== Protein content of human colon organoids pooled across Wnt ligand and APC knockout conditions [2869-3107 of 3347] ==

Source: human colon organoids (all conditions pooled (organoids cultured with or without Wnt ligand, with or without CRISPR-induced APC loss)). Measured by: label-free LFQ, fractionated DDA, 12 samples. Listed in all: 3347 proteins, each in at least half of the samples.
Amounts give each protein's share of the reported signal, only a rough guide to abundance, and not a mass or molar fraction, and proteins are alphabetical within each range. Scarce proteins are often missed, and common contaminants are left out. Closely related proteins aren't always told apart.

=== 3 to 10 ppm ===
ABCC4 (ATP-binding cassette sub-family C member 4) [O15439]; ABHD16A (Phosphatidylserine lipase ABHD16A) [O95870]; ACAD10 (Acyl-CoA dehydrogenase family member 10) [Q6JQN1]; ACP2 (Lysosomal acid phosphatase) [P11117]; ADGRE5 (Adhesion G protein-coupled receptor E5) [P48960]; ADISSP (Adipose-secreted signaling protein) [Q9GZN8]; AFG2B (ATPase family gene 2 protein homolog B) [Q9BVQ7]; AGMAT (Guanidino acid hydrolase, mitochondrial) [Q9BSE5]; ALG3 (Dol-P-Man:Man(5)GlcNAc(2)-PP-Dol alpha-1,3-mannosyltransferase) [Q92685]; AP1S1 (AP-1 complex subunit sigma-1A) [P61966]; APOBR (Apolipoprotein B receptor) [Q0VD83]; ARFGAP1 (ADP-ribosylation factor GTPase-activating protein 1) [Q8N6T3]; ASAP2 (Arf-GAP with SH3 domain, ANK repeat and PH domain-containing protein 2) [O43150]; ASH2L (Set1/Ash2 histone methyltransferase complex subunit ASH2) [Q9UBL3]; ATG3 (Ubiquitin-like-conjugating enzyme ATG3) [Q9NT62]; AZGP1 (Zinc-alpha-2-glycoprotein) [P25311]; B3GNT3 (N-acetyllactosaminide beta-1,3-N-acetylglucosaminyltransferase 3) [Q9Y2A9]; BANF1 (Barrier-to-autointegration factor) [O75531]; BCAR1 (Breast cancer anti-estrogen resistance protein 1) [P56945].
BPTF (Nucleosome-remodeling factor subunit BPTF) [Q12830]; BRAT1 (Integrator complex assembly factor BRAT1) [Q6PJG6]; BSDC1 (BSD domain-containing protein 1) [Q9NW68]; C8orf82 (UPF0598 protein C8orf82) [Q6P1X6]; CASP3 (Caspase-3) [P42574]; CASP8 (Caspase-8) [Q14790]; CCDC51 (Mitochondrial potassium channel) [Q96ER9]; CDC16 (Cell division cycle protein 16 homolog) [Q13042]; CDC23 (Cell division cycle protein 23 homolog) [Q9UJX2]; CDC42BPA (Serine/threonine-protein kinase MRCK alpha) [Q5VT25]; CDK5 (Cyclin-dependent kinase 5) [Q00535]; CHMP2B (Charged multivesicular body protein 2b) [Q9UQN3]; CLCC1 (Chloride channel CLIC-like protein 1) [Q96S66]; CLNS1A (Methylosome subunit pICln) [P54105]; CLYBL (Citramalyl-CoA lyase, mitochondrial) [Q8N0X4]; CNOT3 (CCR4-NOT transcription complex subunit 3) [O75175]; CNOT9 (CCR4-NOT transcription complex subunit 9) [Q92600]; COMMD2 (COMM domain-containing protein 2) [Q86X83]; COX7A2 (Cytochrome c oxidase subunit 7A2, mitochondrial) [P14406].
CREG1 (Protein CREG1) [O75629]; CRTAP (Cartilage-associated protein) [O75718]; CWF19L1 (CWF19-like protein 1) [Q69YN2]; DAGLB (Diacylglycerol lipase-beta) [Q8NCG7]; DDAH2 (Putative hydrolase DDAH2) [O95865]; DDX27 (Probable ATP-dependent RNA helicase DDX27) [Q96GQ7]; DDX41 (Probable ATP-dependent RNA helicase DDX41) [Q9UJV9]; DDX50 (ATP-dependent RNA helicase DDX50) [Q9BQ39]; DDX60 (Probable ATP-dependent RNA helicase DDX60) [Q8IY21]; DERL1 (Derlin-1) [Q9BUN8]; DHRS3 (Short-chain dehydrogenase/reductase 3) [O75911]; DMXL1 (DmX-like protein 1) [Q9Y485]; DNAJA3 (DnaJ homolog subfamily A member 3, mitochondrial) [Q96EY1]; DPCD (Protein DPCD) [Q9BVM2]; DRAP1 (Dr1-associated corepressor) [Q14919]; DYNLT1 (Dynein light chain Tctex-type 1) [P63172]; EIF2B3 (Translation initiation factor eIF2B subunit gamma) [Q9NR50]; EIF4E2 (Eukaryotic translation initiation factor 4E type 2) [O60573]; ELF1 (ETS-related transcription factor Elf-1) [P32519].
ENDOD1 (Endonuclease domain-containing 1 protein) [O94919]; EPHA1 (Ephrin type-A receptor 1) [P21709]; ERC1 (ELKS/Rab6-interacting/CAST family member 1) [Q8IUD2]; ERCC2 (General transcription and DNA repair factor IIH helicase subunit XPD) [P18074]; ERCC5 (DNA excision repair protein ERCC-5) [P28715]; ERG28 (Ergosterol biosynthetic protein 28 homolog) [Q9UKR5]; ERN2 (Serine/threonine-protein kinase/endoribonuclease IRE2) [Q76MJ5]; EXD2 (Exonuclease 3'-5' domain-containing protein 2) [Q9NVH0]; FAAH (Fatty-acid amide hydrolase 1) [O00519]; FAM114A2 (Protein FAM114A2) [Q9NRY5]; FAM3D (Protein FAM3D) [Q96BQ1]; FARP1 (FERM, ARHGEF and pleckstrin domain-containing protein 1) [Q9Y4F1]; FASTKD2 (FAST kinase domain-containing protein 2, mitochondrial) [Q9NYY8]; FBXL18 (F-box/LRR-repeat protein 18) [Q96ME1]; FN3K (Fructosamine-3-kinase) [Q9H479]; FTO (Alpha-ketoglutarate-dependent dioxygenase FTO) [Q9C0B1]; GADD45GIP1 (Large ribosomal subunit protein mL64) [Q8TAE8]; GATAD2B (Transcriptional repressor p66-beta) [Q8WXI9]; GCAT (2-amino-3-ketobutyrate coenzyme A ligase, mitochondrial) [O75600].
GCLM (Glutamate--cysteine ligase regulatory subunit) [P48507]; GLRX (Glutaredoxin-1) [P35754]; GMIP (GEM-interacting protein) [Q9P107]; GNAQ (Guanine nucleotide-binding protein G(q) subunit alpha) [P50148]; GSK3A (Glycogen synthase kinase-3 alpha) [P49840]; GSN (Gelsolin) [P06396]; GTPBP10 (GTP-binding protein 10) [A4D1E9]; GUF1 (Translation factor GUF1, mitochondrial) [Q8N442]; HACD2 (Very-long-chain (3R)-3-hydroxyacyl-CoA dehydratase 2) [Q6Y1H2]; HDGFL2 (Hepatoma-derived growth factor-related protein 2) [Q7Z4V5]; HELZ2 (3'-5' exoribonuclease HELZ2) [Q9BYK8]; HLA-B (HLA class I histocompatibility antigen, B alpha chain) [P01889]; HLTF (Helicase-like transcription factor) [Q14527]; HSPA14 (Heat shock 70 kDa protein 14) [Q0VDF9]; IAH1 (Isoamyl acetate-hydrolyzing esterase 1 homolog) [Q2TAA2]; IL1RN (Interleukin-1 receptor antagonist protein) [P18510]; INTS5 (Integrator complex subunit 5) [Q6P9B9]; ITGB5 (Integrin beta-5) [P18084]; JAK1 (Tyrosine-protein kinase JAK1) [P23458].
KCNN4 (Intermediate conductance calcium-activated potassium channel protein 4) [O15554]; KDELR2 (ER lumen protein-retaining receptor 2) [P33947]; KIAA1671 (Uncharacterized protein KIAA1671) [Q9BY89]; LEMD2 (LEM domain-containing protein 2) [Q8NC56]; LEO1 (RNA polymerase-associated protein LEO1) [Q8WVC0]; LHPP (Phospholysine phosphohistidine inorganic pyrophosphate phosphatase) [Q9H008]; LRPAP1 (Alpha-2-macroglobulin receptor-associated protein) [P30533]; LRWD1 (Leucine-rich repeat and WD repeat-containing protein 1) [Q9UFC0]; LSM1 (U6 snRNA-associated Sm-like protein LSm1) [O15116]; MAD1L1 (Mitotic spindle assembly checkpoint protein MAD1) [Q9Y6D9]; MAGOHB/MAGOH (Protein mago nashi homolog 2) [Q96A72]; MAN1A2 (Mannosyl-oligosaccharide 1,2-alpha-mannosidase IB) [O60476]; MAN1B1 (Endoplasmic reticulum mannosyl-oligosaccharide 1,2-alpha-mannosidase) [Q9UKM7]; MECR (Enoyl-[acyl-carrier-protein] reductase, mitochondrial) [Q9BV79]; MED16 (Mediator of RNA polymerase II transcription subunit 16) [Q9Y2X0]; MGLL (Monoglyceride lipase) [Q99685]; MLYCD (Malonyl-CoA decarboxylase, mitochondrial) [O95822]; MOCS2 (Molybdopterin synthase catalytic subunit) [O96007]; MRPL18 (Large ribosomal subunit protein uL18m) [Q9H0U6].
MRPL58 (Large ribosomal subunit protein mL62) [Q14197]; MRPS12 (Small ribosomal subunit protein uS12m) [O15235]; MTM1 (Myotubularin) [Q13496]; NACC1 (Nucleus accumbens-associated protein 1) [Q96RE7]; NARS2 (Asparaginyl-tRNA synthetase) [Q96I59]; NAT1 (Arylamine N-acetyltransferase 1) [P18440]; NBN (Nibrin) [O60934]; NCKIPSD (NCK-interacting protein with SH3 domain) [Q9NZQ3]; NDUFC2-KCTD14/NDUFC2 (NADH dehydrogenase [ubiquinone] 1 subunit C2, isoform 2) [E9PQ53]; NDUFS6 (NADH dehydrogenase [ubiquinone] iron-sulfur protein 6, mitochondrial) [O75380]; NEK7/NEK6 (Serine/threonine-protein kinase Nek7) [Q8TDX7]; NELFCD (Negative elongation factor C/D) [Q8IXH7]; NLRX1 (NLR family member X1) [Q86UT6]; NOL6 (Nucleolar protein 6) [Q9H6R4]; NOMO2/NOMO3 (BOS complex subunit NOMO2) [Q5JPE7]; NQO2 (Ribosyldihydronicotinamide dehydrogenase [quinone]) [P16083]; NUB1 (NEDD8 ultimate buster 1) [Q9Y5A7]; NUBPL (Iron-sulfur cluster transfer protein NUBPL) [Q8TB37]; NUDT1 (Oxidized purine nucleoside triphosphate hydrolase) [P36639].
NUDT2 (Bis(5'-nucleosyl)-tetraphosphatase [asymmetrical]) [P50583]; NUP35 (Nucleoporin NUP35) [Q8NFH5]; NUP58 (Nucleoporin p58/p45) [Q9BVL2]; OGFR (Opioid growth factor receptor) [Q9NZT2]; OS9 (Protein OS-9) [Q13438]; OSBPL11 (Oxysterol-binding protein-related protein 11) [Q9BXB4]; OXSM (3-oxoacyl-[acyl-carrier-protein] synthase, mitochondrial) [Q9NWU1]; PAIP1 (Polyadenylate-binding protein-interacting protein 1) [Q9H074]; PARP9 (Protein mono-ADP-ribosyltransferase PARP9) [Q8IXQ6]; PCDH1 (Protocadherin-1) [Q08174]; PCF11 (Pre-mRNA cleavage complex 2 protein Pcf11) [O94913]; PFDN1 (Prefoldin subunit 1) [O60925]; PHKA1 (Phosphorylase b kinase regulatory subunit alpha, skeletal muscle isoform) [P46020]; PKP4 (Plakophilin-4) [Q99569]; PLCD1 (1-phosphatidylinositol 4,5-bisphosphate phosphodiesterase delta-1) [P51178]; PM20D2 (Xaa-Arg dipeptidase) [Q8IYS1]; POLR2E (DNA-directed RNA polymerases I, II, and III subunit RPABC1) [P19388]; POLRMT (DNA-directed RNA polymerase, mitochondrial) [O00411]; PPP1R10 (Serine/threonine-protein phosphatase 1 regulatory subunit 10) [Q96QC0].
PPP1R1B (Protein phosphatase 1 regulatory subunit 1B) [Q9UD71]; PPP2R5A (Serine/threonine-protein phosphatase 2A 56 kDa regulatory subunit alpha isoform) [Q15172]; PPP6R2 (Serine/threonine-protein phosphatase 6 regulatory subunit 2) [O75170]; PRORP (Mitochondrial ribonuclease P catalytic subunit) [O15091]; PRPF39 (Pre-mRNA-processing factor 39) [Q86UA1]; PRPF4 (U4/U6 small nuclear ribonucleoprotein Prp4) [O43172]; PRXL2B (Prostamide/prostaglandin F synthase) [Q8TBF2]; PTDSS1 (Phosphatidylserine synthase 1) [P48651]; PURB (Transcriptional regulator protein Pur-beta) [Q96QR8]; PVR (Poliovirus receptor) [P15151]; PYM1 (Partner of Y14 and mago) [Q9BRP8]; RAB9A (Ras-related protein Rab-9A) [P51151]; RAD21 (Double-strand-break repair protein rad21 homolog) [O60216]; RBMX (RNA-binding motif protein, X chromosome) [P38159]; RDX (Radixin) [P35241]; RFC2 (Replication factor C subunit 2) [P35250]; RFC4 (Replication factor C subunit 4) [P35249]; RINT1 (RAD50-interacting protein 1) [Q6NUQ1]; RIPK1 (Receptor-interacting serine/threonine-protein kinase 1) [Q13546].
RPA3 (Replication protein A 14 kDa subunit) [P35244]; RPRD2 (Regulation of nuclear pre-mRNA domain-containing protein 2) [Q5VT52]; RPUSD2 (Pseudouridylate synthase RPUSD2) [Q8IZ73]; RRM2B (Ribonucleoside-diphosphate reductase subunit M2 B) [Q7LG56]; SCO2 (Protein SCO2 homolog, mitochondrial) [O43819]; SCYL3 (Protein-associating with the carboxyl-terminal domain of ezrin) [Q8IZE3]; SDF4 (45 kDa calcium-binding protein) [Q9BRK5]; SEH1L (Nucleoporin SEH1) [Q96EE3]; SELENOF (Selenoprotein F) [O60613]; SELENOO (Protein adenylyltransferase SelO, mitochondrial) [Q9BVL4]; SEPTIN8 (Septin-8) [Q92599]; SERPINB8 (Serpin B8) [P50452]; SGSH (N-sulphoglucosamine sulphohydrolase) [P51688]; SH3D19 (SH3 domain-containing protein 19) [Q5HYK7]; SH3GL1 (Endophilin-A2) [Q99961]; SIGMAR1 (Sigma non-opioid intracellular receptor 1) [Q99720]; SLC12A4 (Solute carrier family 12 member 4) [Q9UP95]; SLC27A1 (Long-chain fatty acid transport protein 1) [Q6PCB7]; SLC27A4 (Long-chain fatty acid transport protein 4) [Q6P1M0].
SLC30A1 (Proton-coupled zinc antiporter SLC30A1) [Q9Y6M5]; SLMAP (Sarcolemmal membrane-associated protein) [Q14BN4]; SNAP29 (Synaptosomal-associated protein 29) [O95721]; SNRPB2 (U2 small nuclear ribonucleoprotein B'') [P08579]; SNW1 (SNW domain-containing protein 1) [Q13573]; SNX4 (Sorting nexin-4) [O95219]; SOS1 (Son of sevenless homolog 1) [Q07889]; SPON1 (Spondin-1) [Q9HCB6]; SRPK2 (SRSF protein kinase 2) [P78362]; STK11IP (Serine/threonine-protein kinase 11-interacting protein) [Q8N1F8]; STX5 (Syntaxin-5) [Q13190]; STXBP5 (Syntaxin-binding protein 5) [Q5T5C0]; SZT2 (KICSTOR complex protein SZT2) [Q5T011]; TBC1D1 (TBC1 domain family member 1) [Q86TI0]; TBC1D17 (TBC1 domain family member 17) [Q9HA65]; TBC1D23 (TBC1 domain family member 23) [Q9NUY8]; TCAF1 (TRPM8 channel-associated factor 1) [Q9Y4C2]; TIMELESS (Protein timeless homolog) [Q9UNS1]; TIMMDC1 (Complex I assembly factor TIMMDC1, mitochondrial) [Q9NPL8].
TK1 (Thymidine kinase, cytosolic) [P04183]; TLE3 (Transducin-like enhancer protein 3) [Q04726]; TMEM30A (Cell cycle control protein 50A) [Q9NV96]; TMX2 (Thioredoxin-related transmembrane protein 2) [Q9Y320]; TNS3 (Tensin-3) [Q68CZ2]; TRAPPC12 (Trafficking protein particle complex subunit 12) [Q8WVT3]; TRIOBP (TRIO and F-actin-binding protein) [Q9H2D6]; TTI1 (TELO2-interacting protein 1 homolog) [O43156]; TUBGCP4 (Gamma-tubulin complex component 4) [Q9UGJ1]; TXNDC9 (Thioredoxin domain-containing protein 9) [O14530]; UAP1 (UDP-N-acetylhexosamine pyrophosphorylase) [Q16222]; UBQLN4 (Ubiquilin-4) [Q9NRR5]; UBR2 (E3 ubiquitin-protein ligase UBR2) [Q8IWV8]; UBXN1 (UBX domain-containing protein 1) [Q04323]; URI1 (Unconventional prefoldin RPB5 interactor 1) [O94763]; USH1C (Harmonin) [Q9Y6N9]; USP4 (Ubiquitin carboxyl-terminal hydrolase 4) [Q13107]; UTP20 (Small subunit processome component 20 homolog) [O75691]; VIRMA (Protein virilizer homolog) [Q69YN4].
VPS28 (Vacuolar protein sorting-associated protein 28 homolog) [Q9UK41]; VPS36 (Vacuolar protein-sorting-associated protein 36) [Q86VN1]; VPS41 (Vacuolar protein sorting-associated protein 41 homolog) [P49754]; WAC (WW domain-containing adapter protein with coiled-coil) [Q9BTA9]; WDFY3 (WD repeat and FYVE domain-containing protein 3) [Q8IZQ1]; WDR18 (WD repeat-containing protein 18) [Q9BV38]; WDR48 (WD repeat-containing protein 48) [Q8TAF3]; WDR5 (WD repeat-containing protein 5) [P61964]; WDR6 (tRNA (34-2'-O)-methyltransferase regulator WDR6) [Q9NNW5]; ZFYVE16 (Zinc finger FYVE domain-containing protein 16) [Q7Z3T8]; ZNG1A/ZNG1B/ZNG1E/… (Zinc-regulated GTPase metalloprotein activator 1A) [Q9BRT8].